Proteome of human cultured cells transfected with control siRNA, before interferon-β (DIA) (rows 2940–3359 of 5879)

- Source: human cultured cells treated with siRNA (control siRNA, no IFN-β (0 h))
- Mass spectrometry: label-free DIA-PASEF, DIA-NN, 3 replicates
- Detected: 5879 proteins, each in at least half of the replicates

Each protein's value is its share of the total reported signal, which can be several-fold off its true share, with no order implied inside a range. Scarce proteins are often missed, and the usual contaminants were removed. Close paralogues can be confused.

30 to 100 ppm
Gene	Name
ABCB6	ATP-binding cassette sub-family B member 6
ABCF3	ATP-binding cassette sub-family F member 3
ABHD16A	Phosphatidylserine lipase ABHD16A
ABT1	Activator of basal transcription 1
ACAD11	Acyl-CoA dehydrogenase family member 11
ACAD8	Isobutyryl-CoA dehydrogenase, mitochondrial
ACOT8	Acyl-coenzyme A thioesterase 8
ADAM15	Disintegrin and metalloproteinase domain-containing protein 15
AGTRAP	Type-1 angiotensin II receptor-associated protein
AJUBA	LIM domain-containing protein ajuba
AK1	Adenylate kinase isoenzyme 1
AKAP12	A-kinase anchor protein 12
AKAP8	A-kinase anchor protein 8
AKR7A2	Aflatoxin B1 aldehyde reductase member 2
ALDH16A1	Aldehyde dehydrogenase family 16 member A1
ALDH1A3	Retinaldehyde dehydrogenase 3
ALDH1L2	Mitochondrial 10-formyltetrahydrofolate dehydrogenase
ANAPC5	Anaphase-promoting complex subunit 5
ANAPC7	Anaphase-promoting complex subunit 7
AP1G2	AP-1 complex subunit gamma-like 2
APPL2	DCC-interacting protein 13-beta
AQR	RNA helicase aquarius
ARFGAP1	ADP-ribosylation factor GTPase-activating protein 1
ARHGEF28	Rho guanine nucleotide exchange factor 28
ARID1A	AT-rich interactive domain-containing protein 1A
ATAD3B	ATPase family AAA domain-containing protein 3B
ATP2B4	Plasma membrane calcium-transporting ATPase 4
ATP6V0A2	V-type proton ATPase 116 kDa subunit a 2
AUH	Methylglutaconyl-CoA hydratase, mitochondrial
B3GNT3	N-acetyllactosaminide beta-1,3-N-acetylglucosaminyltransferase 3
B4GALT4	Beta-1,4-galactosyltransferase 4
BACC1	BPTF-associated chromatin complex component 1
BAD	Bcl2-associated agonist of cell death
BAZ2A	Bromodomain adjacent to zinc finger domain protein 2A
BCAP29	B-cell receptor-associated protein 29
BCL2L13	Bcl-2-like protein 13
BGN	Biglycan
BLM	RecQ-like DNA helicase BLM
BNIP1	Vesicle transport protein SEC20
BNIP3	BCL2/adenovirus E1B 19 kDa protein-interacting protein 3
BRK1	Protein BRICK1
BROX	BRO1 domain-containing protein BROX
BTF3L4	Transcription factor BTF3 homolog 4
C15orf61	Uncharacterized protein C15orf61
C19orf25	UPF0449 protein C19orf25
C1GALT1C1	C1GALT1-specific chaperone 1
C4A	Complement C4-A
CALCOCO1	Calcium-binding and coiled-coil domain-containing protein 1
CAMLG	Guided entry of tail-anchored proteins factor CAMLG
CAP2	Adenylyl cyclase-associated protein 2
CAPG	Macrophage-capping protein
CARD19	Caspase recruitment domain-containing protein 19
CARM1	Histone-arginine methyltransferase CARM1
CAVIN2	Caveolae-associated protein 2
CD99	CD99 antigen
CDC123	Translation initiation factor eIF2 assembly protein
CDH1	Cadherin-1
CDK7	Cyclin-dependent kinase 7
CDKN2AIP	CDKN2A-interacting protein
CDKN2AIPNL	CDKN2AIP N-terminal-like protein
CDV3	Protein CDV3 homolog
CELSR1	Cadherin EGF LAG seven-pass G-type receptor 1
CEP170	Centrosomal protein of 170 kDa
CETN2	Centrin-2
CHID1	Chitinase domain-containing protein 1
CIAO2A	Cytosolic iron-sulfur assembly component 2A
CLASP1	CLIP-associating protein 1
CLDN2	Claudin-2
CLGN	Calmegin
CLIP2	CAP-Gly domain-containing linker protein 2
CLU	Clusterin
CMIP	C-Maf-inducing protein
CNNM3	Metal transporter CNNM3
CNOT2	CCR4-NOT transcription complex subunit 2
CNOT6	CCR4-NOT transcription complex subunit 6
CNPY3	Protein canopy homolog 3
CNTNAP1	Contactin-associated protein 1
COA7	Cytochrome c oxidase assembly factor 7
COASY	Bifunctional coenzyme A synthase
COL1A1	Collagen alpha-1(I) chain
COMMD2	COMM domain-containing protein 2
COMMD5	COMM domain-containing protein 5
COMTD1	Catechol O-methyltransferase domain-containing protein 1
CPEB2	Cytoplasmic polyadenylation element-binding protein 2
CPNE8	Copine-8
CRK	Adapter molecule crk
CSK	Tyrosine-protein kinase CSK
CSNK1D	Casein kinase I isoform delta
CSNK2A2	Casein kinase II subunit alpha'
CTDP1	RNA polymerase II subunit A C-terminal domain phosphatase
CYBRD1	Plasma membrane ascorbate-dependent reductase CYBRD1
CYP24A1	1,25-dihydroxyvitamin D(3) 24-hydroxylase, mitochondrial
DCAF1	DDB1- and CUL4-associated factor 1
DCTN4	Dynactin subunit 4
DCUN1D5	DCN1-like protein 5
DCXR	L-xylulose reductase
DERPC	Decreased expression in renal and prostate cancer protein
DGUOK	Deoxyguanosine kinase, mitochondrial
DHX29	ATP-dependent RNA helicase DHX29
DIP2B	Disco-interacting protein 2 homolog B
DMAC2	Distal membrane-arm assembly complex protein 2
DNAJB4	DnaJ homolog subfamily B member 4
DOCK7	Dedicator of cytokinesis protein 7
DPF2	Zinc finger protein ubi-d4
DRG2	Developmentally-regulated GTP-binding protein 2
DTD1	D-aminoacyl-tRNA deacylase 1
DUSP3	Dual specificity protein phosphatase 3
ECT2	Protein ECT2
EGLN1	Egl nine homolog 1
EHD3	EH domain-containing protein 3
EIF3M	Eukaryotic translation initiation factor 3 subunit M
ELAC2	Zinc phosphodiesterase ELAC protein 2
ERBB2	Receptor tyrosine-protein kinase erbB-2
ERC1	ELKS/Rab6-interacting/CAST family member 1
EXD2	Exonuclease 3'-5' domain-containing protein 2
EXOC3	Exocyst complex component 3
EXOC4	Exocyst complex component 4
EXOC5	Exocyst complex component 5
EXOSC9	Exosome complex component RRP45
F10	Coagulation factor X
FADS1	Acyl-CoA (8-3)-desaturase
FAM107B	Protein FAM107B
FASTKD2	FAST kinase domain-containing protein 2, mitochondrial
FCF1	rRNA-processing protein FCF1 homolog
FHIP2B	FHF complex subunit HOOK-interacting protein 2B
FMR1	Fragile X messenger ribonucleoprotein 1
FUT8	Alpha-(1,6)-fucosyltransferase
GAK	Cyclin-G-associated kinase
GATC	Glutamyl-tRNA(Gln) amidotransferase subunit C, mitochondrial
GDAP1	Ganglioside-induced differentiation-associated protein 1
GDE1	Glycerophosphodiester phosphodiesterase 1
GGCT	Gamma-glutamylcyclotransferase
GIGYF2	GRB10-interacting GYF protein 2
GLRX5	Glutaredoxin-related protein 5, mitochondrial
GNL3L	Guanine nucleotide-binding protein-like 3-like protein
GNPDA1	Glucosamine-6-phosphate deaminase 1
GOLM1	Golgi membrane protein 1
GORASP2	Golgi reassembly-stacking protein 2
GPD1L	Glycerol-3-phosphate dehydrogenase 1-like protein
GPRC5C	G-protein coupled receptor family C group 5 member C
GRWD1	Glutamate-rich WD repeat-containing protein 1
GTF2F2	General transcription factor IIF subunit 2
GTF3C4	General transcription factor 3C polypeptide 4
GTF3C5	General transcription factor 3C polypeptide 5
GTPBP6	Putative GTP-binding protein 6
H6PD	GDH/6PGL endoplasmic bifunctional protein
HDAC6	Protein deacetylase HDAC6
HDDC2	5'-deoxynucleotidase HDDC2
HEXIM1	Protein HEXIM1
HLA-C	HLA class I histocompatibility antigen, C alpha chain
HLA-F	HLA class I histocompatibility antigen, alpha chain F
HS1BP3	HCLS1-binding protein 3
HSD3B7	3 beta-hydroxysteroid dehydrogenase type 7
HSPA14	Heat shock 70 kDa protein 14
HSPA4L	Heat shock 70 kDa protein 4L
ICAM1	Intercellular adhesion molecule 1
IGF1R	Insulin-like growth factor 1 receptor
IGFBP3	Insulin-like growth factor-binding protein 3
IKBKG	NF-kappa-B essential modulator
IMPDH1	Inosine-5'-monophosphate dehydrogenase 1
INTS13	Integrator complex subunit 13
INTS9	Integrator complex subunit 9
IRF2BP1	Interferon regulatory factor 2-binding protein 1
ITCH	E3 ubiquitin-protein ligase Itchy homolog
KIAA1671	Uncharacterized protein KIAA1671
KIF13B	Kinesin-like protein KIF13B
KIFBP	KIF-binding protein
LAMTOR2	Ragulator complex protein LAMTOR2
LARP7	La-related protein 7
LENG9	Leukocyte receptor cluster member 9
LGR4	Leucine-rich repeat-containing G-protein coupled receptor 4
LIPA	Lysosomal acid lipase/cholesteryl ester hydrolase
LMCD1	LIM and cysteine-rich domains protein 1
LOXL2	Lysyl oxidase homolog 2
LRP1	Prolow-density lipoprotein receptor-related protein 1
LRP12	Low-density lipoprotein receptor-related protein 12
LSG1	Large subunit GTPase 1 homolog
LUC7L	Putative RNA-binding protein Luc7-like 1
LUZP1	Leucine zipper protein 1
LYRM7	Complex III assembly factor LYRM7
MACROD1	ADP-ribose glycohydrolase MACROD1
MAIP1	m-AAA protease-interacting protein 1, mitochondrial
MARK3	MAP/microtubule affinity-regulating kinase 3
MARS2	Methionine--tRNA ligase, mitochondrial
MCCC1	Methylcrotonoyl-CoA carboxylase subunit alpha, mitochondrial
MDC1	Mediator of DNA damage checkpoint protein 1
MEAK7	MTOR-associated protein MEAK7
MED20	Mediator of RNA polymerase II transcription subunit 20
MED4	Mediator of RNA polymerase II transcription subunit 4
METAP1	Methionine aminopeptidase 1
METAP2	Methionine aminopeptidase 2
METTL16	RNA N(6)-adenosine-methyltransferase METTL16
METTL9	Protein-L-histidine N-pros-methyltransferase
MFN1	Mitofusin-1
MFSD6	Major facilitator superfamily domain-containing protein 6
MGAT1	Alpha-1,3-mannosyl-glycoprotein 2-beta-N-acetylglucosaminyltransferase
MLF2	Myeloid leukemia factor 2
MLPH	Melanophilin
MLYCD	Malonyl-CoA decarboxylase, mitochondrial
MMS19	MMS19 nucleotide excision repair protein homolog
MMUT	Methylmalonyl-CoA mutase, mitochondrial
MOSPD2	Motile sperm domain-containing protein 2
MOV10	Helicase MOV-10
MPHOSPH6	M-phase phosphoprotein 6
MRPL3	Large ribosomal subunit protein uL3m
MRPL30	Large ribosomal subunit protein uL30m
MRPL35	Large ribosomal subunit protein bL35m
MRPS10	Small ribosomal subunit protein uS10m
MST1R	Macrophage-stimulating protein receptor
MSTO1	Protein misato homolog 1
MTA1	Metastasis-associated protein MTA1
MTERF3	Transcription termination factor 3, mitochondrial
MTERF4	Transcription termination factor 4, mitochondrial
MTIF2	Translation initiation factor IF-2, mitochondrial
MYLK4	Myosin light chain kinase family member 4
MYO19	Unconventional myosin-XIX
NAA10	N-alpha-acetyltransferase 10
NAA50	N-alpha-acetyltransferase 50
NADK2	NAD kinase 2, mitochondrial
NAGPA	N-acetylglucosamine-1-phosphodiester alpha-N-acetylglucosaminidase
NCKAP5	Nck-associated protein 5
NCOA4	Nuclear receptor coactivator 4
NCOR2	Nuclear receptor corepressor 2
NDC1	Nucleoporin NDC1
NDUFA11	NADH dehydrogenase [ubiquinone] 1 alpha subcomplex subunit 11
NDUFA3	NADH dehydrogenase [ubiquinone] 1 alpha subcomplex subunit 3
NDUFAF6	NADH dehydrogenase (ubiquinone) complex I, assembly factor 6
NDUFC1	NADH dehydrogenase [ubiquinone] 1 subunit C1, mitochondrial
NEDD4	E3 ubiquitin-protein ligase NEDD4
NIT1	Deaminated glutathione amidase
NLE1	Notchless protein homolog 1
NLRX1	NLR family member X1
NOA1	Nitric oxide-associated protein 1
NOB1	RNA-binding protein NOB1
NOP9	Nucleolar protein 9
NRDC	Nardilysin
NSUN5	28S rRNA (cytosine-C(5))-methyltransferase
NT5C3A	Cytosolic 5'-nucleotidase 3A
NUDT1	Oxidized purine nucleoside triphosphate hydrolase
NXF1	Nuclear RNA export factor 1
ODR4	Protein odr-4 homolog
OGA	Protein O-GlcNAcase
OGN	Mimecan
OGT	UDP-N-acetylglucosamine--peptide N-acetylglucosaminyltransferase 110 kDa subunit
OSTM1	Osteopetrosis-associated transmembrane protein 1
P2RX4	P2X purinoceptor 4
PACS1	Phosphofurin acidic cluster sorting protein 1
PALS2	Protein PALS2
PAPOLA	Poly(A) polymerase alpha
PARP14	Protein mono-ADP-ribosyltransferase PARP14
PCF11	Pre-mRNA cleavage complex 2 protein Pcf11
PCM1	Pericentriolar material 1 protein
PDP1	[Pyruvate dehydrogenase [acetyl-transferring]]-phosphatase 1, mitochondrial
PDS5B	Sister chromatid cohesion protein PDS5 homolog B
PDZD8	PDZ domain-containing protein 8
PFDN1	Prefoldin subunit 1
PFDN5	Prefoldin subunit 5
PFKM	ATP-dependent 6-phosphofructokinase, muscle type
PIEZO1	Piezo-type mechanosensitive ion channel component 1
PIGX	GPI alpha-1,4-mannosyltransferase I, stabilizing subunit
PIN4	Peptidyl-prolyl cis-trans isomerase NIMA-interacting 4
PKD2	Polycystin-2
PKP1	Plakophilin-1
PLAUR	Urokinase plasminogen activator surface receptor
PLEKHA1	Pleckstrin homology domain-containing family A member 1
PLEKHA6	Pleckstrin homology domain-containing family A member 6
PLSCR3	Phospholipid scramblase 3
PNPLA8	Calcium-independent phospholipase A2-gamma
POLG2	DNA polymerase subunit gamma-2
POLR2C	DNA-directed RNA polymerase II subunit RPB3
POLR2H	DNA-directed RNA polymerases I, II, and III subunit RPABC3
POLR2L	DNA-directed RNA polymerases I, II, and III subunit RPABC5
PPME1	Protein phosphatase methylesterase 1
PPP1R9B	Neurabin-2
PPP6R3	Serine/threonine-protein phosphatase 6 regulatory subunit 3
PRC1	Protein regulator of cytokinesis 1
PRKAG1	5'-AMP-activated protein kinase subunit gamma-1
PRODH	Proline dehydrogenase 1, mitochondrial
PRP4K	Serine/threonine-protein kinase PRP4 homolog
PRRC1	Protein PRRC1
PSMD10	26S proteasome non-ATPase regulatory subunit 10
PSME4	Proteasome activator complex subunit 4
PTGFRN	Prostaglandin F2 receptor negative regulator
PTGR2	Prostaglandin reductase 2
PTK2	Focal adhesion kinase 1
PTP4A1	Protein tyrosine phosphatase type IVA 1
PTPMT1	Phosphatidylglycerophosphatase and protein-tyrosine phosphatase 1
PTPN23	Tyrosine-protein phosphatase non-receptor type 23
PTPRJ	Receptor-type tyrosine-protein phosphatase eta
PUM2	Pumilio homolog 2
PYM1	Partner of Y14 and mago
QDPR	Dihydropteridine reductase
QTRT1	Queuine tRNA-ribosyltransferase catalytic subunit 1
RAB23	Ras-related protein Rab-23
RAB2B	Ras-related protein Rab-2B
RABL3	Rab-like protein 3
RAD21	Double-strand-break repair protein rad21 homolog
RAMAC	RNA guanine-N7 methyltransferase activating subunit
RBM12B	RNA-binding protein 12B
RBM27	RNA-binding protein 27
RELA	Transcription factor p65
REXO2	Oligoribonuclease, mitochondrial
RGPD3	RanBP2-like and GRIP domain-containing protein 3
RHPN2	Rhophilin-2
RING1	E3 ubiquitin-protein ligase RING1
RNF40	E3 ubiquitin-protein ligase BRE1B
RPF1	Ribosome production factor 1
RPL22L1	Ribosomal protein eL22-like
RPP30	Ribonuclease P protein subunit p30
RPUSD4	Pseudouridylate synthase RPUSD4, mitochondrial
RRM1	Ribonucleoside-diphosphate reductase large subunit
RRP7A	Ribosomal RNA-processing protein 7 homolog A
RSAD1	Radical S-adenosyl methionine domain-containing protein 1, mitochondrial
RTL8C	Retrotransposon Gag-like protein 8C
SAMD4B	Protein Smaug homolog 2
SAP130	Histone deacetylase complex subunit SAP130
SARM1	NAD(+) hydrolase SARM1
SBDS	Ribosome maturation protein SBDS
SCPEP1	Retinoid-inducible serine carboxypeptidase
SDAD1	Protein SDA1 homolog
SDSL	Serine dehydratase-like
SEC22A	Vesicle-trafficking protein SEC22a
SEC24B	Protein transport protein Sec24B
SEPHS1	Selenide, water dikinase 1
SERINC1	Serine incorporator 1
SERINC3	Serine incorporator 3
SERPINB9	Serpin B9
SERPINE2	Glia-derived nexin
SFXN4	Sideroflexin-4
SGMS1	Phosphatidylcholine:ceramide cholinephosphotransferase 1
SGPP1	Sphingosine-1-phosphate phosphatase 1
SGTA	Small glutamine-rich tetratricopeptide repeat-containing protein alpha
SH3GLB2	Endophilin-B2
SH3KBP1	SH3 domain-containing kinase-binding protein 1
SLC12A4	Solute carrier family 12 member 4
SLC17A5	Sialin
SLC30A9	Proton-coupled zinc antiporter SLC30A9, mitochondrial
SLC44A1	Choline transporter-like protein 1
SLC4A1AP	Kanadaptin
SMARCA2	SWI/SNF-related matrix-associated actin-dependent regulator of chromatin subfamily A member 2
SMARCC1	SWI/SNF complex subunit SMARCC1
SMCHD1	Structural maintenance of chromosomes flexible hinge domain-containing protein 1
SMU1	WD40 repeat-containing protein SMU1
SMURF1	E3 ubiquitin-protein ligase SMURF1
SNTB2	Beta-2-syntrophin
SNX27	Sorting nexin-27
SOAT1	Sterol O-acyltransferase 1
SPART	Spartin
SPECC1	Cytospin-B
SPECC1L	Cytospin-A
SPG21	Maspardin
SQLE	Squalene monooxygenase
STAT6	Signal transducer and activator of transcription 6
STBD1	Starch-binding domain-containing protein 1
STEAP3	Metalloreductase STEAP3
STK39	STE20/SPS1-related proline-alanine-rich protein kinase
STRN3	Striatin-3
STRN4	Striatin-4
STX17	Syntaxin-17
STX5	Syntaxin-5
SUMF1	Formylglycine-generating enzyme
SUPT6H	Transcription elongation factor SPT6
SUZ12	Polycomb protein SUZ12
TAF12	Transcription initiation factor TFIID subunit 12
TAF15	TATA-binding protein-associated factor 2N
TASOR2	Protein TASOR 2
TBCE	Tubulin-specific chaperone E
TELO2	Telomere length regulation protein TEL2 homolog
TESC	Calcineurin B homologous protein 3
TFB1M	Dimethyladenosine transferase 1, mitochondrial
TGOLN2	Trans-Golgi network integral membrane protein 2
THOC5	THO complex subunit 5
THOC7	THO complex subunit 7
TIMM21	Mitochondrial import inner membrane translocase subunit Tim21
TLE1	Transducin-like enhancer protein 1
TMBIM1	Protein lifeguard 3
TMEM132A	Transmembrane protein 132A
TMEM201	Transmembrane protein 201
TMEM209	Transmembrane protein 209
TMEM248	Transmembrane protein 248
TMEM41B	Transmembrane protein 41B
TNFRSF10B	Tumor necrosis factor receptor superfamily member 10B
TNFRSF10D	Tumor necrosis factor receptor superfamily member 10D
TNPO3	Transportin-3
TOLLIP	Toll-interacting protein
TOM1L1	TOM1-like protein 1
TPD52	Tumor protein D52
TPP1	Tripeptidyl-peptidase 1
TPP2	Tripeptidyl-peptidase 2
TRAPPC8	Trafficking protein particle complex subunit 8
TRIM4	E3 ubiquitin-protein ligase TRIM4
TRIP12	E3 ubiquitin-protein ligase TRIP12
TSC22D1	TSC22 domain family protein 1
TSN	Translin
TSPYL1	Testis-specific Y-encoded-like protein 1
TXNDC9	Thioredoxin domain-containing protein 9
UBE2E1	Ubiquitin-conjugating enzyme E2 E1
UBE2S	Ubiquitin-conjugating enzyme E2 S
UBL4A	Ubiquitin-like protein 4A
UBR5	E3 ubiquitin-protein ligase UBR5
UPP1	Uridine phosphorylase 1
URB1	Nucleolar pre-ribosomal-associated protein 1
UROD	Uroporphyrinogen decarboxylase
USP8	Ubiquitin carboxyl-terminal hydrolase 8
UTP4	U3 small nucleolar RNA-associated protein 4 homolog
UXS1	UDP-glucuronic acid decarboxylase 1
VAMP7	Vesicle-associated membrane protein 7
VPS13C	Intermembrane lipid transfer protein VPS13C
VPS37A	Vacuolar protein sorting-associated protein 37A
VRK1	Serine/threonine-protein kinase VRK1
WARS1	Tryptophan--tRNA ligase, cytoplasmic
WDR11	WD repeat-containing protein 11
XPOT	Exportin-T
XPR1	Solute carrier family 53 member 1
ZC3H11A	Zinc finger CCCH domain-containing protein 11A
ZFP91	E3 ubiquitin-protein ligase ZFP91
ZNF579	Zinc finger protein 579
ZNF592	Zinc finger protein 592
ZRANB2	Zinc finger Ran-binding domain-containing protein 2
ZW10	Centromere/kinetochore protein zw10 homolog